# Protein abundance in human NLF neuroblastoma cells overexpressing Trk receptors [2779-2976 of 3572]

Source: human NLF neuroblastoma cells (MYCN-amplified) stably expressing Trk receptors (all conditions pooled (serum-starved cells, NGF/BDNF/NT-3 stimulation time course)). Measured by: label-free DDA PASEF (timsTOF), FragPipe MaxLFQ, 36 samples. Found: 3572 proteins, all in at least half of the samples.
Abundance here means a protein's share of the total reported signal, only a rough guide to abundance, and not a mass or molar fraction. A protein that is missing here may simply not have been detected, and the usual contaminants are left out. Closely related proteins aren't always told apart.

| gene name | protein id | description | abundance (ppm) | seen in |
| --- | --- | --- | --- | --- |
| RSBN1L | Q6PCB5 | Lysine-specific demethylase RSBN1L | 75 | 35/36 |
| POP4 | O95707 | Ribonuclease P protein subunit p29 | 75 | 22/36 |
| PPP1R18 | Q6NYC8 | Phostensin | 75 | 36/36 |
| HLTF | Q14527 | Helicase-like transcription factor | 75 | 27/36 |
| KRI1 | Q8N9T8 | Protein KRI1 homolog | 75 | 36/36 |
| MRPL18 | Q9H0U6 | Large ribosomal subunit protein uL18m | 75 | 34/36 |
| TXNRD2 | Q9NNW7 | Thioredoxin reductase 2, mitochondrial | 75 | 36/36 |
| COL6A3 | P12111 | Collagen alpha-3(VI) chain | 75 | 26/36 |
| ACADSB | P45954 | Short/branched chain specific acyl-CoA dehydrogenase, mitochondrial | 75 | 36/36 |
| TRIP10 | Q15642 | Cdc42-interacting protein 4 | 75 | 29/36 |
| TMEM106B | Q9NUM4 | Transmembrane protein 106B | 75 | 35/36 |
| ERLIN2 | O94905 | Erlin-2 | 75 | 33/36 |
| KMT2D | O14686 | Histone-lysine N-methyltransferase 2D | 75 | 32/36 |
| NUFIP2 | Q7Z417 | FMR1-interacting protein NUFIP2 | 75 | 36/36 |
| PRUNE2 | Q8WUY3 | Protein prune homolog 2 | 75 | 36/36 |
| SSR3 | Q9UNL2 | Translocon-associated protein subunit gamma | 75 | 35/36 |
| HMG20A | Q9NP66 | High mobility group protein 20A | 75 | 27/36 |
| CDC16 | Q13042 | Cell division cycle protein 16 homolog | 75 | 34/36 |
| NRDC | O43847 | Nardilysin | 75 | 36/36 |
| MRPL35 | Q9NZE8 | Large ribosomal subunit protein bL35m | 75 | 27/36 |
| NSMCE4A | Q9NXX6 | Non-structural maintenance of chromosomes element 4 homolog A | 75 | 36/36 |
| DHX33 | Q9H6R0 | ATP-dependent RNA helicase DHX33 | 74 | 26/36 |
| HSPA13 | P48723 | Heat shock 70 kDa protein 13 | 74 | 34/36 |
| CWF19L1 | Q69YN2 | CWF19-like protein 1 | 74 | 36/36 |
| NCOR2 | Q9Y618 | Nuclear receptor corepressor 2 | 74 | 34/36 |
| PPP1R11 | O60927 | E3 ubiquitin-protein ligase PPP1R11 | 74 | 36/36 |
| AARS2 | Q5JTZ9 | Alanine--tRNA ligase, mitochondrial | 74 | 34/36 |
| NIF3L1 | Q9GZT8 | NIF3-like protein 1 | 74 | 36/36 |
| MTX2 | O75431 | Metaxin-2 | 74 | 31/36 |
| MTMR2 | Q13614 | Phosphatidylinositol-3,5-bisphosphate 3-phosphatase MTMR2 | 74 | 35/36 |
| CCDC51 | Q96ER9 | Mitochondrial potassium channel | 74 | 36/36 |
| ARGLU1 | Q9NWB6 | Arginine and glutamate-rich protein 1 | 74 | 29/36 |
| ATP6V1C1 | P21283 | V-type proton ATPase subunit C 1 | 74 | 33/36 |
| LRCH3 | Q96II8 | DISP complex protein LRCH3 | 74 | 33/36 |
| NSMCE3 | Q96MG7 | Non-structural maintenance of chromosomes element 3 homolog | 74 | 36/36 |
| ZNF672 | Q499Z4 | Zinc finger protein 672 | 74 | 29/36 |
| TRIM33 | Q9UPN9 | E3 ubiquitin-protein ligase TRIM33 | 74 | 35/36 |
| NDUFA6 | P56556 | NADH dehydrogenase [ubiquinone] 1 alpha subcomplex subunit 6 | 74 | 35/36 |
| GFRA2 | O00451 | GDNF family receptor alpha-2 | 74 | 33/36 |
| UAP1L1 | Q3KQV9 | UDP-N-acetylhexosamine pyrophosphorylase-like protein 1 | 74 | 33/36 |
| GTF2E2 | P29084 | Transcription initiation factor IIE subunit beta | 74 | 32/36 |
| SMC5 | Q8IY18 | Structural maintenance of chromosomes protein 5 | 73 | 33/36 |
| TIPIN | Q9BVW5 | TIMELESS-interacting protein | 73 | 28/36 |
| NOL11 | Q9H8H0 | Nucleolar protein 11 | 73 | 28/36 |
| MED27 | Q6P2C8 | Mediator of RNA polymerase II transcription subunit 27 | 73 | 35/36 |
| EXOC6 | Q8TAG9 | Exocyst complex component 6 | 73 | 31/36 |
| NFIB | O00712 | Nuclear factor 1 B-type | 73 | 29/36 |
| PTDSS1 | P48651 | Phosphatidylserine synthase 1 | 73 | 32/36 |
| RRP7A | Q9Y3A4 | Ribosomal RNA-processing protein 7 homolog A | 73 | 28/36 |
| DDR2 | Q16832 | Discoidin domain-containing receptor 2 | 73 | 32/36 |
| CPSF4 | O95639 | Cleavage and polyadenylation specificity factor subunit 4 | 73 | 34/36 |
| SCYL2 | Q6P3W7 | SCY1-like protein 2 | 73 | 35/36 |
| ZMYM3 | Q14202 | Zinc finger MYM-type protein 3 | 73 | 36/36 |
| DHX8 | Q14562 | ATP-dependent RNA helicase DHX8 | 73 | 36/36 |
| MRPL27 | Q9P0M9 | Large ribosomal subunit protein bL27m | 73 | 33/36 |
| AIRIM | Q9NX04 | AFG2-interacting ribosome maturation factor | 73 | 36/36 |
| DNAJB6 | O75190 | DnaJ homolog subfamily B member 6 | 73 | 33/36 |
| PPP1R2 | P41236 | Protein phosphatase inhibitor 2 | 73 | 35/36 |
| TRAFD1 | O14545 | TRAF-type zinc finger domain-containing protein 1 | 73 | 36/36 |
| EIF2B5 | Q13144 | Translation initiation factor eIF2B subunit epsilon | 73 | 35/36 |
| CHCHD1 | Q96BP2 | Small ribosomal subunit protein mS37 | 73 | 35/36 |
| POLR1F | Q3B726 | DNA-directed RNA polymerase I subunit RPA43 | 73 | 32/36 |
| GALM | Q96C23 | Galactose mutarotase | 73 | 36/36 |
| SLBP | Q14493 | Histone RNA hairpin-binding protein | 73 | 36/36 |
| CHCHD5 | Q9BSY4 | Coiled-coil-helix-coiled-coil-helix domain-containing protein 5 | 73 | 28/36 |
| IDH3G | P51553 | Isocitrate dehydrogenase [NAD] subunit gamma, mitochondrial | 73 | 36/36 |
| VPS18 | Q9P253 | Vacuolar protein sorting-associated protein 18 homolog | 73 | 34/36 |
| ADGRL2 | O95490 | Adhesion G protein-coupled receptor L2 | 73 | 29/36 |
| CUL5 | Q93034 | Cullin-5 | 73 | 36/36 |
| INA | Q16352 | Alpha-internexin | 72 | 23/36 |
| CNTFR | P26992 | Ciliary neurotrophic factor receptor subunit alpha | 72 | 27/36 |
| UIMC1 | Q96RL1 | BRCA1-A complex subunit RAP80 | 72 | 36/36 |
| NUMB | P49757 | Protein numb homolog | 72 | 24/36 |
| TNC | P24821 | Tenascin | 72 | 25/36 |
| NUF2 | Q9BZD4 | Kinetochore protein Nuf2 | 72 | 35/36 |
| CLCN7 | P51798 | H(+)/Cl(-) exchange transporter 7 | 72 | 32/36 |
| CNOT10 | Q9H9A5 | CCR4-NOT transcription complex subunit 10 | 72 | 36/36 |
| ACTG1 | P63261 | Actin, cytoplasmic 2 | 72 | 36/36 |
| RABGGTB | P53611 | Geranylgeranyl transferase type-2 subunit beta | 72 | 26/36 |
| PPDPF | Q9H3Y8 | Pancreatic progenitor cell differentiation and proliferation factor | 72 | 34/36 |
| MRC2 | Q9UBG0 | C-type mannose receptor 2 | 72 | 35/36 |
| EEFSEC | P57772 | Selenocysteine-specific elongation factor | 72 | 35/36 |
| SKIC3 | Q6PGP7 | Superkiller complex protein 3 | 72 | 36/36 |
| FMR1 | Q06787 | Fragile X messenger ribonucleoprotein 1 | 72 | 36/36 |
| ZC3HC1 | Q86WB0 | Zinc finger C3HC-type protein 1 | 72 | 36/36 |
| NARF | Q9UHQ1 | Nuclear prelamin A recognition factor | 72 | 28/36 |
| PRCP | P42785 | Lysosomal Pro-X carboxypeptidase | 72 | 36/36 |
| ABCB7 | O75027 | Iron-sulfur clusters transporter ABCB7, mitochondrial | 72 | 32/36 |
| APTX | Q7Z2E3 | Aprataxin | 72 | 36/36 |
| RABGGTA | Q92696 | Geranylgeranyl transferase type-2 subunit alpha | 72 | 32/36 |
| MRPL22 | Q9NWU5 | Large ribosomal subunit protein uL22m | 72 | 36/36 |
| HTT | P42858 | Huntingtin | 72 | 36/36 |
| PHF14 | O94880 | PHD finger protein 14 | 72 | 29/36 |
| NELFA | Q9H3P2 | Negative elongation factor A | 72 | 36/36 |
| ANKFY1 | Q9P2R3 | Rabankyrin-5 | 72 | 30/36 |
| RPE | Q96AT9 | Ribulose-phosphate 3-epimerase | 72 | 36/36 |
| CASC3 | O15234 | Protein CASC3 | 72 | 32/36 |
| PRRC2B | Q5JSZ5 | Protein PRRC2B | 72 | 35/36 |
| TRIP4 | Q15650 | Activating signal cointegrator 1 | 71 | 35/36 |
| PPP4R2 | Q9NY27 | Serine/threonine-protein phosphatase 4 regulatory subunit 2 | 71 | 36/36 |
| WTAP | Q15007 | Pre-mRNA-splicing regulator WTAP | 71 | 35/36 |
| COA7 | Q96BR5 | Cytochrome c oxidase assembly factor 7 | 71 | 36/36 |
| MASTL | Q96GX5 | Serine/threonine-protein kinase greatwall | 71 | 30/36 |
| MRPS33 | Q9Y291 | Small ribosomal subunit protein mS33 | 71 | 36/36 |
| PDXK | O00764 | Pyridoxal kinase | 71 | 25/36 |
| PTPRF | P10586 | Receptor-type tyrosine-protein phosphatase F | 71 | 23/36 |
| NOM1 | Q5C9Z4 | Nucleolar MIF4G domain-containing protein 1 | 71 | 26/36 |
| NSRP1 | Q9H0G5 | Nuclear speckle splicing regulatory protein 1 | 71 | 30/36 |
| CD2BP2 | O95400 | CD2 antigen cytoplasmic tail-binding protein 2 | 71 | 24/36 |
| UTP6 | Q9NYH9 | U3 small nucleolar RNA-associated protein 6 homolog | 71 | 34/36 |
| IVD | P26440 | Isovaleryl-CoA dehydrogenase, mitochondrial | 71 | 30/36 |
| WRNIP1 | Q96S55 | ATPase WRNIP1 | 71 | 34/36 |
| TXNDC9 | O14530 | Thioredoxin domain-containing protein 9 | 71 | 36/36 |
| CKAP2 | Q8WWK9 | Cytoskeleton-associated protein 2 | 71 | 22/36 |
| HSD17B7 | P56937 | 3-keto-steroid reductase/17-beta-hydroxysteroid dehydrogenase 7 | 71 | 36/36 |
| ISCA1 | Q9BUE6 | Iron-sulfur cluster assembly 1 homolog, mitochondrial | 71 | 25/36 |
| INTS9 | Q9NV88 | Integrator complex subunit 9 | 71 | 36/36 |
| WDR33 | Q9C0J8 | pre-mRNA 3' end processing protein WDR33 | 71 | 30/36 |
| RPL39 | P62891 | Large ribosomal subunit protein eL39 | 71 | 19/36 |
| COA6 | Q5JTJ3 | Cytochrome c oxidase assembly factor 6 homolog | 71 | 35/36 |
| GSK3A | P49840 | Glycogen synthase kinase-3 alpha | 71 | 35/36 |
| BAG4 | O95429 | BAG family molecular chaperone regulator 4 | 70 | 36/36 |
| MAGEA3 | P43357 | Melanoma-associated antigen 3 | 70 | 36/36 |
| CENPB | P07199 | Major centromere autoantigen B | 70 | 27/36 |
| NOL7 | Q9UMY1 | U3 small nucleolar RNA-associated protein NOL7 | 70 | 34/36 |
| UBE2Z | Q9H832 | Ubiquitin-conjugating enzyme E2 Z | 70 | 34/36 |
| URB1 | O60287 | Nucleolar pre-ribosomal-associated protein 1 | 70 | 36/36 |
| RBM7 | Q9Y580 | RNA-binding protein 7 | 70 | 35/36 |
| PRC1 | O43663 | Protein regulator of cytokinesis 1 | 70 | 32/36 |
| TPMT | P51580 | Thiopurine S-methyltransferase | 70 | 36/36 |
| IKBIP | Q70UQ0 | Inhibitor of nuclear factor kappa-B kinase-interacting protein | 70 | 34/36 |
| FHAD1 | B1AJZ9 | Forkhead-associated domain-containing protein 1 | 70 | 25/36 |
| KLHDC4 | Q8TBB5 | Kelch domain-containing protein 4 | 70 | 36/36 |
| PEX19 | P40855 | Peroxisomal biogenesis factor 19 | 70 | 26/36 |
| SETMAR | Q53H47 | Histone-lysine N-methyltransferase SETMAR | 70 | 33/36 |
| TOR1AIP1 | Q5JTV8 | Torsin-1A-interacting protein 1 | 70 | 19/36 |
| MTDH | Q86UE4 | Protein LYRIC | 70 | 29/36 |
| FBXW9 | Q5XUX1 | F-box/WD repeat-containing protein 9 | 70 | 23/36 |
| MFSD5 | Q6N075 | Molybdate-anion transporter | 70 | 36/36 |
| ZCCHC8 | Q6NZY4 | Zinc finger CCHC domain-containing protein 8 | 70 | 36/36 |
| RAB9A | P51151 | Ras-related protein Rab-9A | 70 | 31/36 |
| GPT2 | Q8TD30 | Alanine aminotransferase 2 | 70 | 30/36 |
| MRPS6 | P82932 | Small ribosomal subunit protein bS6m | 70 | 34/36 |
| USP36 | Q9P275 | Ubiquitin carboxyl-terminal hydrolase 36 | 69 | 34/36 |
| RBM15B | Q8NDT2 | Putative RNA-binding protein 15B | 69 | 31/36 |
| PTPRN | Q16849 | Receptor-type tyrosine-protein phosphatase-like N | 69 | 19/36 |
| MRM1 | Q6IN84 | rRNA methyltransferase 1, mitochondrial | 69 | 36/36 |
| NTPCR | Q9BSD7 | Cancer-related nucleoside-triphosphatase | 69 | 35/36 |
| NBN | O60934 | Nibrin | 69 | 33/36 |
| STX12 | Q86Y82 | Syntaxin-12 | 69 | 33/36 |
| RASAL2 | Q9UJF2 | Ras GTPase-activating protein nGAP | 69 | 30/36 |
| EML1 | O00423 | Echinoderm microtubule-associated protein-like 1 | 69 | 34/36 |
| MLLT1 | Q03111 | Protein ENL | 68 | 35/36 |
| LRRC57 | Q8N9N7 | Leucine-rich repeat-containing protein 57 | 68 | 33/36 |
| TOPBP1 | Q92547 | DNA topoisomerase 2-binding protein 1 | 68 | 33/36 |
| SAMD1 | Q6SPF0 | Sterile alpha motif domain-containing protein 1 | 68 | 32/36 |
| GATAD2A | Q86YP4 | Transcriptional repressor p66-alpha | 68 | 35/36 |
| ANAPC1 | Q9H1A4 | Anaphase-promoting complex subunit 1 | 68 | 34/36 |
| CHAF1B | Q13112 | Chromatin assembly factor 1 subunit B | 68 | 34/36 |
| MRPL32 | Q9BYC8 | Large ribosomal subunit protein bL32m | 68 | 26/36 |
| DDX20 | Q9UHI6 | Probable ATP-dependent RNA helicase DDX20 | 68 | 33/36 |
| PSMG3 | Q9BT73 | Proteasome assembly chaperone 3 | 68 | 36/36 |
| UBE2G2 | P60604 | Ubiquitin-conjugating enzyme E2 G2 | 68 | 30/36 |
| ELOA | Q14241 | Elongin-A | 68 | 28/36 |
| ASH2L | Q9UBL3 | Set1/Ash2 histone methyltransferase complex subunit ASH2 | 68 | 33/36 |
| DNM1 | Q05193 | Dynamin-1 | 68 | 36/36 |
| VEGFD | O43915 | Vascular endothelial growth factor D | 68 | 32/36 |
| CDR2L | Q86X02 | Cerebellar degeneration-related protein 2-like | 68 | 19/36 |
| MRPL24 | Q96A35 | Large ribosomal subunit protein uL24m | 68 | 31/36 |
| MRPS18B | Q9Y676 | Small ribosomal subunit protein mS40 | 68 | 26/36 |
| ARL6IP4 | Q66PJ3 | ADP-ribosylation factor-like protein 6-interacting protein 4 | 68 | 28/36 |
| PRMT3 | O60678 | Protein arginine N-methyltransferase 3 | 68 | 35/36 |
| ARL3 | P36405 | ADP-ribosylation factor-like protein 3 | 68 | 30/36 |
| MPI | P34949 | Mannose-6-phosphate isomerase | 68 | 27/36 |
| COL5A1 | P20908 | Collagen alpha-1(V) chain | 68 | 28/36 |
| SGPL1 | O95470 | Sphingosine-1-phosphate lyase 1 | 68 | 31/36 |
| TSC22D2 | O75157 | TSC22 domain family protein 2 | 68 | 25/36 |
| PDLIM4 | P50479 | PDZ and LIM domain protein 4 | 68 | 29/36 |
| ATAD2 | Q6PL18 | ATPase family AAA domain-containing protein 2 | 68 | 36/36 |
| EIF4EBP2 | Q13542 | Eukaryotic translation initiation factor 4E-binding protein 2 | 68 | 35/36 |
| PTPN2 | P17706 | Tyrosine-protein phosphatase non-receptor type 2 | 67 | 31/36 |
| TOR1B | O14657 | Torsin-1B | 67 | 36/36 |
| QRSL1 | Q9H0R6 | Glutamyl-tRNA(Gln) amidotransferase subunit A, mitochondrial | 67 | 27/36 |
| DERL1 | Q9BUN8 | Derlin-1 | 67 | 33/36 |
| THOC6 | Q86W42 | THO complex subunit 6 | 67 | 34/36 |
| HACD2 | Q6Y1H2 | Very-long-chain (3R)-3-hydroxyacyl-CoA dehydratase 2 | 67 | 36/36 |
| OSGEP | Q9NPF4 | tRNA N6-adenosine threonylcarbamoyltransferase | 67 | 36/36 |
| VASP | P50552 | Vasodilator-stimulated phosphoprotein | 67 | 36/36 |
| TMEM30A | Q9NV96 | Cell cycle control protein 50A | 67 | 29/36 |
| MYO5A | Q9Y4I1 | Unconventional myosin-Va | 67 | 31/36 |
| PAXBP1 | Q9Y5B6 | PAX3- and PAX7-binding protein 1 | 67 | 32/36 |
| SAP130 | Q9H0E3 | Histone deacetylase complex subunit SAP130 | 67 | 29/36 |
| CUTC | Q9NTM9 | Copper homeostasis protein cutC homolog | 67 | 34/36 |
| JAM3 | Q9BX67 | Junctional adhesion molecule C | 67 | 27/36 |
| DNPEP | Q9ULA0 | Aspartyl aminopeptidase | 67 | 34/36 |
| RAI14 | Q9P0K7 | Ankycorbin | 67 | 20/36 |
| GOT2 | P00505 | Aspartate aminotransferase, mitochondrial | 67 | 27/36 |
| VIRMA | Q69YN4 | Protein virilizer homolog | 67 | 35/36 |